== Dmel\CG14933 (GH09228p1) in Drosophila melanogaster ==

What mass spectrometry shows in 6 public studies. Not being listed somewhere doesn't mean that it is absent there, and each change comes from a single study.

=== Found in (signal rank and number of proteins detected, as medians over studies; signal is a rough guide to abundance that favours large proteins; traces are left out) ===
* whole body	rank 2400 of 4300 (2 studies, 1200 to 3600)
* larva	rank 2800 of 5000 (1 study)
* head	rank 3100 of 5300 (3 studies, 2100 to 4600)

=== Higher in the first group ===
* indirect flight muscles of adult Drosophila melanogaster | salm knockdown vs wild type | 2.9× (n=2)

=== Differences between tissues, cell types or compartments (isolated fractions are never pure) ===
* Drosophila melanogaster | jump muscle vs flight muscle | 3.3× higher (n=2)